# Heterochromatin protein 1 (Su(var)205) in Drosophila melanogaster

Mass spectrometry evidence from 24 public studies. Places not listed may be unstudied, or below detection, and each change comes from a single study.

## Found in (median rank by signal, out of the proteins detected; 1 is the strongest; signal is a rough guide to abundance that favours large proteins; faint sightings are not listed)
- embryo | rank 310 of 1600 (1 study)
- S2R+ cells | rank 630 of 4200 (1 study)
- preblastoderm embryo extract | rank 590 of 2500 (1 study)
- S2 cells (Drosophila melanogaster with Cricket paralysis virus) | rank 510 of 1400 (1 study)
- head | rank 980 of 4600 (4 studies, 500 to 1200)
- S2 cells | rank 550 of 1400 (1 study)
- testis | rank 1400 of 5700 (1 study)
- larva | rank 1600 of 5100 (2 studies, 1400 to 1900)
- prepupa | rank 1900 of 6900 (1 study)
- whole body | rank 1700 of 4900 (2 studies, 1000 to 2400)
- midgut | rank 1300 of 2400 (1 study)

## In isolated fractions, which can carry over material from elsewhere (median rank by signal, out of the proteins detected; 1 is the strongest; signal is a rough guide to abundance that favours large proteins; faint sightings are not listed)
- Kc167 cells, nucleus | rank 12 of 3600 (1 study)
- L2-4 cells, chromatin | rank 76 of 3400 (1 study)
- embryo, nucleus | rank 110 of 3600 (1 study)
- L2-4 cells, final pellet | rank 110 of 3300 (1 study)
- embryo, nuclear matrix | rank 84 of 1300 (1 study)
- ovarian somatic cells, chromatin | rank 88 of 690 (1 study)
- L2-4 cells, soluble nuclear extract | rank 260 of 3800 (1 study)
- L2-4 cells, cytoplasm | rank 350 of 3300 (1 study)
- L2-4 cells, membranes | rank 480 of 3900 (1 study)
- S2 cells, lipid droplets | rank 980 of 4100 (1 study)

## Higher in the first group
- dissected guts of adult female Drosophila melanogaster; P. entomophila infection (16 h) vs uninfected: 1.7× (n=5)

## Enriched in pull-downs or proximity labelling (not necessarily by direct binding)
- anti-GFP pull-downs from 0-2 hour old Drosophila melanogaster embryos; GFP-Muskelin pull-down vs non-transgenic control pull-down: quantified only in GFP-Muskelin (n=2)
- anti-GFP pull-downs from embryos of Drosophila melanogaster; ORC2-GFP pull-down vs Oregon R control pull-down: 19× (n=3)
- anti-FLAG pull-downs from Drosophila melanogaster S2 cells; Flag-Blanks pull-down vs untagged parental cells: quantified only in Flag-Blanks (n=3)
- anti-dCoREST pull-downs from nuclear extracts of Drosophila melanogaster S2 cells; anti-dCoREST pull-down vs IgG control: 6× (n=4)